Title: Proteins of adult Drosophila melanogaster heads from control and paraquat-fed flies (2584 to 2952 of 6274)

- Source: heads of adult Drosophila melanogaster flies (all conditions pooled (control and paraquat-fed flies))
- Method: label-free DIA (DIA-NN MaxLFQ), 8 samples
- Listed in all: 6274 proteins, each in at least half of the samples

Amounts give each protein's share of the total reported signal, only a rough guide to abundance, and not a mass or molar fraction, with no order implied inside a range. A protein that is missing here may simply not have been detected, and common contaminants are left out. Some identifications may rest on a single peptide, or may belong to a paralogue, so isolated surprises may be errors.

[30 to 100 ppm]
- a10 (Putative odorant-binding protein A10)
- AC (GH08173p)
- Acbp7 (LD25952p)
- Acn (Acinus, isoform A)
- AGO2 (Protein argonaute-2)
- Akt (RAC serine/threonine-protein kinase)
- Alg2 (Alpha-1,3/1,6-mannosyltransferase ALG2)
- alpha-Man-Ib (alpha-1,2-Mannosidase)
- AMPKalpha (AMP-activated protein kinase alpha subunit, isoform A)
- Ance-3 (Angiotensin-converting enzyme)
- anon-35F/36A (NIF3-like protein 1)
- anon-EST:fe1H12 (LD31969p)
- anon-WO0140519.6 (Peptidase S1 domain-containing protein)
- AP-1sigma (AP complex subunit sigma)
- Aprt (Adenine phosphoribosyltransferase)
- ArfGAP3 (ADP-ribosylation factor GTPase activating protein 3, isoform H)
- Arfip (Arfaptin)
- Arglu1 (Arginine and glutamate-rich protein 1)
- Asator (Tau-tubulin kinase homolog Asator)
- AsnRS-m (Asparagine--tRNA ligase)
- ATP8B (Phospholipid-transporting ATPase)
- axo (Axotactin)
- Bap55 (Brahma associated protein 55kD)
- Bap60 (Brahma-associated protein of 60 kDa)
- bbc (Bb in a boxcar, isoform C)
- BcDNA.LD23634 (BcDNA.LD23634)
- BcDNA:GH22993 (Elongation of very long chain fatty acids protein)
- BcDNA:LP07417 (LP07417p)
- BEAF-32 (Boundary element associated factor)
- BG:DS00797.2 (Glucose-6-phosphate 1-epimerase)
- Bmcp (Mitochondrial uncoupling protein Bmcp)
- bocks (LEM domain-containing protein Bocksbeutel)
- bol (Protein boule)
- bru1 (Bruno 1, isoform B)
- btz (Protein CASC3)
- CanA1 (Serine/threonine-protein phosphatase 2B catalytic subunit 1)
- casp (Caspar, isoform A)
- Cftr (CF transmembrane conductance regulator, isoform A)
- cg (Combgap, isoform L)
- CG10220 (RH47216p)
- CG11007 (Thioredoxin-related transmembrane protein 2 homolog)
- cg12288 (RRM domain-containing protein)
- CG12604 (Uncharacterized protein, isoform D)
- CG14318 (Uncharacterized protein, isoform C)
- CG14729 (RNA helicase aquarius)
- CG15197 (LP13185p)
- CG15639 (Headbutt, isoform E)
- CG17726 (Protein arginine methyltransferase NDUFAF7 homolog, mitochondrial)
- Cg17746 (protein-serine/threonine phosphatase)
- CG30291 (CDK5RAP3 protein homolog)
- CG31760 (Probable G-protein coupled receptor CG31760)
- CG32795 (Transmembrane protein 120 homolog)
- CG4196 (Uncharacterized protein, isoform D)
- CG4646 (UPF0587 protein CG4646)
- CG4968 (Ubiquitin thioesterase otubain-like)
- CG5021 (Uncharacterized Golgi apparatus membrane protein-like protein CG5021)
- CG5579 (Glutathione transferase)
- CG5641 (Interleukin enhancer-binding factor 2 homolog)
- CG5721 (Armadillo repeat-containing protein 6 homolog)
- CG7218 (Protein TAPT1 homolog)
- CG7741 (CWF19-like protein 1 homolog)
- CG7990 (Post-GPI attachment to proteins factor 2-like)
- CG8135 (LMBR1 domain-containing protein 2 homolog)
- CG8446-RE (FI15274p1)
- CG8858 (Proteasome-associated protein ECM29 homolog)
- CG9853 (Golgi to ER traffic protein 4 homolog)
- Ciao1 (Probable cytosolic iron-sulfur protein assembly protein Ciao1)
- cin (Molybdenum cofactor synthesis protein cinnamon)
- ClC-a (Chloride channel protein 2)
- ClC-c (Chloride channel protein)
- clu (Protein clueless)
- cmb (Combover, isoform A)
- Cpr76Bd (Cuticular protein 76Bd, isoform C)
- Crag (DENN domain-containing protein Crag)
- Cse1 (Exportin-2)
- Csl4 (Csl4)
- CT27394 (GEO08256p1)
- CT39634 (Uncharacterized protein, isoform B)
- cu (Nocturnin)
- Cul5 (Cullin 5)
- Cyp12a5 (Probable cytochrome P450 12a5, mitochondrial)
- Cyp311a1 (Probable cytochrome P450 311a1)
- Cyp40 (Cyclophilin 40, isoform A)
- Cyp6a13 (Probable cytochrome P450 6a13)
- Cyp6a21 (Probable cytochrome P450 6a21)
- Cyp6u1 (Probable cytochrome P450 6u1)
- cyri (GH09096p)
- Dab (Protein disabled)
- dare (NADPH:adrenodoxin oxidoreductase, mitochondrial)
- dco (Discs overgrown protein kinase)
- Dcr-2 (Endoribonuclease Dcr-2)
- DCTN4-p62 (Dynactin 4, p62 subunit)
- Ddc (Aromatic-L-amino-acid decarboxylase)
- Ddrgk1 (DDRGK domain-containing protein 1)
- Dera (2-deoxy-D-ribose 5-phosphate aldolase)
- Dg (Alpha-dystroglycan)
- Dgkepsilon (Diacylglycerol kinase)
- DIP1 (DISCO interacting protein 1, isoform D)
- dl (Embryonic polarity protein dorsal)
- Dmel\CG10333 (RNA helicase)
- Dmel\CG10467 (Aldose 1-epimerase)
- Dmel\CG10560 (GH11066p)
- Dmel\CG11241 (Alanine--glyoxylate aminotransferase 2, mitochondrial)
- Dmel\CG11858 (Peptidyl-prolyl cis-trans isomerase)
- Dmel\CG11929 (Uncharacterized protein, isoform A)
- Dmel\CG12177 (RE18811p)
- Dmel\CG12567 (LD01937p)
- Dmel\CG12935 (LD08826p)
- Dmel\CG13026 (Uncharacterized protein, isoform B)
- Dmel\CG13293 (Uncharacterized protein, isoform D)
- Dmel\CG1421 (35 kDa nucleoporin)
- Dmel\CG14411 (FI17948p1)
- Dmel\CG14434 (Uncharacterized protein, isoform C)
- Dmel\CG14630 (Gamma-butyrobetaine dioxygenase)
- Dmel\CG14752 (MIP13653p)
- Dmel\CG14830 (FI19525p1)
- Dmel\CG1486 (Pyridoxal-dependent decarboxylase domain-containing protein 1)
- Dmel\CG15201 (GEO11412p1)
- Dmel\CG15210 (Uncharacterized protein)
- Dmel\CG15653 (FI16623p1)
- Dmel\CG1572 (LD04844p)
- Dmel\CG1677 (FI03239p)
- Dmel\CG16953 (GH12359p)
- Dmel\CG1703 (ATP-binding cassette sub-family F member 1)
- Dmel\CG17544 (Acyl-coenzyme A oxidase)
- Dmel\CG17715 (LP09246p)
- Dmel\CG18081 (Zinc finger protein 706)
- Dmel\CG2091 (m7GpppX diphosphatase)
- Dmel\CG2540 (Gamma-glutamylcyclotransferase)
- Dmel\CG2698 (Uncharacterized protein, isoform D)
- Dmel\CG30395 (Uncharacterized protein)
- Dmel\CG32195 (Uncharacterized protein, isoform A)
- Dmel\CG3246 (FI04421p)
- Dmel\CG32544 (Uncharacterized protein, isoform A)
- Dmel\CG3534 (Xylulose kinase)
- Dmel\CG3909 (WD_REPEATS_REGION domain-containing protein)
- Dmel\CG4332 (Lipid scramblase CLPTM1L)
- Dmel\CG4592 (Enoyl-CoA delta isomerase 1, mitochondrial)
- Dmel\CG4594 (Enoyl-CoA delta isomerase 1, mitochondrial)
- Dmel\CG46459 (Mitochondrial nucleoid factor 1)
- Dmel\CG4908 (BCS1-like protein)
- Dmel\CG5131 (Mitochondrial inner membrane protease ATP23)
- Dmel\CG5346 (FI07970p)
- Dmel\CG5381 (Uncharacterized protein, isoform A)
- Dmel\CG5447 (Ras modification protein ERF4)
- Dmel\CG5854 (LD23561p)
- Dmel\CG5916 (Growth hormone-regulated TBC protein 1)
- Dmel\CG6013 (GH10002p)
- Dmel\CG6034 (Amino_oxidase domain-containing protein)
- Dmel\CG6144 (LD37206p)
- Dmel\CG6321 (LD15494p)
- Dmel\CG6454 (Uncharacterized protein, isoform C)
- Dmel\CG6870 (GEO08203p1)
- Dmel\CG6910 (Inositol oxygenase)
- Dmel\CG6962 (LD28817p)
- Dmel\CG7582 (lysoplasmalogenase)
- Dmel\CG7791 (Peptidase_M3 domain-containing protein)
- Dmel\CG8067 (Arginine-hydroxylase NDUFAF5, mitochondrial)
- Dmel\CG8372 (LP11186p)
- Dmel\CG9813 (Uncharacterized protein, isoform G)
- Dmel\CG9917 (FI17510p1)
- Dmel\CG9921 (RE16337p)
- DmP29 (LD24657p)
- DNaseII (Deoxyribonuclease II)
- dor (Vacuolar protein sorting-associated protein 18 homolog)
- Dpck (Dephospho-CoA kinase)
- Dpm1 (Dolichol-phosphate mannosyltransferase subunit 1)
- Drip (Aquaporin)
- Dys (Dystrophin, isoforms A/C/F/G/H)
- e(y)3 (Supporter of activation of yellow protein)
- east (EG:133E12.4 protein)
- ebi (F-box-like/WD repeat-containing protein ebi)
- ed (Echinoid, isoform A)
- EG:103E12.2 (GH18858p)
- EG:140G11.5 (Thioredoxin domain-containing protein 17)
- eIF1 (Eukaryotic translation initiation factor eIF1)
- eIF2Bdelta (Eukaryotic translation initiation factor 2B subunit delta, isoform A)
- eIF2Bgamma (Eukaryotic translation initiation factor 2B subunit gamma)
- eIF5B (Eukaryotic translation initiation factor 5B)
- Eip63E (Ecdysone-induced protein 63E, isoform N)
- Elp6 (Elongator complex protein 6)
- Ent2 (Equilibrative nucleoside transporter 2, isoform A)
- epsilonCOP (Coatomer subunit epsilon)
- Exo70 (Exocyst complex component 7)
- fh (Frataxin homolog, mitochondrial)
- Fit2 (Fermitin 2)
- fmt (Fiery mountain, isoform D)
- GAA1 (Glycosylphosphatidylinositol anchor attachment 1)
- Gal (Acid beta-galactosidase)
- gas (carboxylesterase)
- Gdap2 (Protein GDAP2 homolog)
- gfzf (GST-containing FLYWCH zinc-finger protein)
- Gmer (Probable GDP-L-fucose synthase)
- Gprk2 (G protein-coupled receptor kinase 2)
- GstD2 (Glutathione S-transferase D2)
- gw (Protein Gawky)
- GXIVsPLA2 (GXIVsPLA2, isoform A)
- Hao (FMN hydroxy acid dehydrogenase domain-containing protein)
- Hexo1 (Beta-N-acetylhexosaminidase)
- HmgD (High mobility group protein D)
- HtrA2 (Serine protease HTRA2, mitochondrial)
- inaF-B (GEO10024p1)
- inaF-C (GEO11103p1)
- Jasper (JIL-1 anchoring and stabilizing protein, isoform A)
- Jhbp11 (IP09938p)
- jp (GH28348p)
- Kal1 (FI03681p)
- Kap-alpha1 (Importin subunit alpha)
- Kdm5 (Lysine-specific demethylase 5)
- Kdsr (3-dehydrosphinganine reductase)
- Klp10A (Kinesin-like protein Klp10A)
- kuk (Kugelkern, isoform A)
- l(2)37Bb (FAD-dependent oxidoreductase domain-containing protein 1 homolog)
- l(2)gd1 (Coiled-coil and C2 domain-containing protein 1-like)
- l(2)SH0542 (IP20706p)
- l(2)tid (DnaJ homolog l(2)tid, mitochondrial)
- Larp4B (La-related protein Larp4B)
- LD24471 (LD24471p)
- LeuRS-m (Leucyl-tRNA synthetase)
- lola (Longitudinals lacking protein, isoforms F/I/K/T)
- Lrpprc2 (EG:BACN32G11.3 protein)
- LSm7 (U6 snRNA-associated Sm-like protein LSm7)
- mahe (RNA helicase)
- Mbs (Myosin binding subunit, isoform O)
- meigo (Solute carrier family 35 member B1 homolog)
- Mhcl (Myosin heavy chain-like, isoform B)
- MICAL-like (LD45758p)
- Miga (Mitoguardin)
- Mms19 (MMS19 nucleotide excision repair protein)
- mRpL17 (39S ribosomal protein L17, mitochondrial)
- mRpL19 (Large ribosomal subunit protein bL19m)
- mRpL2 (Mitochondrial ribosomal protein L2)
- mRpL27 (Mitochondrial ribosomal protein L27, isoform A)
- mRpL28 (Large ribosomal subunit protein bL28m)
- mRpL30 (39S ribosomal protein L30, mitochondrial)
- mRpL38 (Mitochondrial ribosomal protein L38)
- mRpL42 (Mitochondrial ribosomal protein L42, isoform A)
- mRpL45 (Large ribosomal subunit protein mL45)
- mRpS11 (Mitochondrial ribosomal protein S11)
- mRpS17 (GEO07594p1)
- mRpS31 (28S ribosomal protein S31, mitochondrial)
- mRpS34 (Mitochondrial ribosomal protein S34)
- mRpS35 (LD06441p)
- msi (FI20028p1)
- msn (Misshapen, isoform A)
- Mtk (Metchnikowin)
- mtm (Phosphatidylinositol-3,5-bisphosphate 3-phosphatase)
- Mul1 (Mitochondrial E3 ubiquitin protein ligase 1)
- nAChRbeta1 (Acetylcholine receptor subunit beta-like 1)
- NAT1 (NAT1, isoform D)
- ND-AGGG (GEO11417p1)
- ND-B14.5A (Complex I-B14.5a)
- nemy (No extended memory, isoform A)
- Nep3 (Neprilysin-3)
- Nepl5 (Neprilysin-like 5)
- Nf1 (Neurofibromin 1, isoform B)
- nkt (GEO08318p1)
- Nmnat (Nicotinamide-nucleotide adenylyltransferase)
- noi (Splicing factor 3A subunit 3)
- nonA-l (Protein no-on-transient A)
- Nos (Nitric oxide synthase)
- Npc2h (GEO08227p1)
- Nubpl (Iron-sulfur cluster transfer protein Nubpl)
- nuf (Nuclear fallout, isoform J)
- Nup107 (Nuclear pore complex protein Nup107)
- Nup154 (Nuclear pore complex protein Nup154)
- Nup205 (Nuclear pore complex protein Nup205)
- Nup44A (Nucleoporin seh1)
- Nup54 (Probable nucleoporin Nup54)
- Nup62 (Nuclear pore glycoprotein p62)
- Nup75 (Nuclear pore complex protein Nup75)
- orb2 (Translational regulator orb2)
- Orct (Organic cation transporter protein)
- ort (Histamine-gated chloride channel alpha1 subunit)
- p18 (Late endosomal/lysosomal adaptor and MAPK and MTOR activator 1)
- Pabp2 (Polyadenylate-binding protein 2)
- Paip1 (SD01637p)
- Pbgs (Delta-aminolevulinic acid dehydratase)
- Pcp (Pupal cuticle protein)
- Phf5a (PHD finger-like domain-containing protein 5A)
- PIG-T (Phosphatidylinositol glycan anchor biosynthesis class T)
- PMP34 (Peroxisomal membrane protein 34, isoform A)
- pn (EG:152A3.5 protein (Fbgn0003116)
- pod1 (Coronin)
- Polr1E (LD14127p)
- Polr2A (DNA-directed RNA polymerase II subunit RPB1)
- Polr2B (DNA-directed RNA polymerase II subunit RPB2)
- Polr2H (DNA-directed RNA polymerases I, II, and III subunit RPABC3)
- pot (GH09980p)
- ppan (Protein Peter pan)
- Ppt1 (Palmitoyl-protein thioesterase 1)
- Prip (MIP17260p)
- psidin (Phagocyte signaling-impaired protein)
- Ptcd3 (Small ribosomal subunit protein mS39)
- Ptp61F (Tyrosine-protein phosphatase non-receptor type 61F)
- Ptp69D (Tyrosine-protein phosphatase 69D)
- Pvr (PDGF-and VEGF-receptor related, isoform J)
- QC (Glutaminyl-peptide cyclotransferase)
- qkr58E-3 (QKR58E-3)
- Rab4 (Small monomeric GTPase)
- Rac2 (Ras-related protein Rac2)
- Rae1 (Protein Rae1)
- ref(2)P (Protein ref(2)P)
- rg (Neurobeachin)
- Rh4 (Opsin Rh4)
- RhoGAP93B (Rho GTPase-activating protein 39)
- RhoGEF2 (Rho guanine nucleotide exchange factor 2, isoform D)
- Ric (RIC (Ras which interacts with Calmodulin))
- Rlip (RalA-binding protein 1)
- Rox8 (FI04408p)
- RPA1 (Replication protein A 70 kDa DNA-binding subunit)
- Rrp42 (Ribosomal RNA-processing protein 42)
- Rtn4ip1 (NAD(P)H oxidoreductase RTN4IP1, mitochondrial)
- Sardh (Sarcosine dehydrogenase)
- Sarm (NAD(+) hydrolase sarm1)
- Sbds (Ribosome maturation protein SBDS)
- Scamp (Secretory carrier-associated membrane protein)
- Sec15 (Exocyst complex component 6)
- Sec3 (Exocyst complex component 1)
- Sec8 (Exocyst complex component 4)
- Ser7 (GH14088p)
- Sgip1 (AT02057p)
- Sgt1 (CG9617 protein)
- shop (Sulfite oxidase, mitochondrial)
- sicily (NADH dehydrogenase (ubiquinone) complex I, assembly factor 6 homolog)
- sip3 (E3 ubiquitin-protein ligase HRD1)
- Slh (Protein sly1 homolog)
- Slik (Sterile20-like kinase, isoform B)
- SLIRP1 (GEO13361p1)
- SLO2 (Slowpoke 2, isoform D)
- SMAP (FI20236p1)
- Smg5 (LD36341p)
- SP1029 (Aminopeptidase)
- spin (Protein spinster)
- Spn28Dc (Serine protease inhibitor 28Dc)
- Spn55B (SD11922p)
- Spt5 (Transcription elongation factor SPT5)
- strat (Guanine nucleotide exchange factor MSS4 homolog)
- Su(dx) (E3 ubiquitin-protein ligase Su(dx))
- superdeath (Aminopeptidase)
- Svil (Supervillin, isoform AE)
- SWIP (WASH complex subunit 4)
- Tailor (Terminal uridylyltransferase Tailor)
- Tao (Serine/threonine-protein kinase Tao)
- Tap42 (LD07294p)
- Tbh (Tyramine beta-hydroxylase)
- TfIIS (Transcription elongation factor S-II)
- TM9SF3 (Transmembrane 9 superfamily member)
- Top1 (DNA topoisomerase 1)
- TORIP (LD31235p)
- Torsin (Torsin-like protein)
- tow (Target of wingless, isoform E)
- Uba5 (Ubiquitin-like modifier-activating enzyme 5)
- Ube4B (Ubiquitin conjugation factor E4 B)
- Upf2 (RE04053p)
- Usp2 (Ubiquitin carboxyl-terminal hydrolase Usp2)
- Vamp7 (Vesicle-associated membrane protein 7)
- verm (Vermiform, isoform I)
- vig2 (Vig2, isoform B)
- Vps36 (Vacuolar protein-sorting-associated protein 36)
- Vps53 (Vacuolar protein sorting-associated protein 53 homolog)
- Vrp1 (Verprolin 1, isoform G)
- vsg (Visgun, isoform E)
- Vta1 (Vacuolar protein sorting-associated protein VTA1 homolog)
- wat (Fatty acyl-CoA reductase wat)
- waw (Translation factor waclaw, mitochondrial)
- wmd (Serine-threonine kinase receptor-associated protein)
- zetaCOP (Coatomer subunit zeta)
- ZnT86D (LD23375p)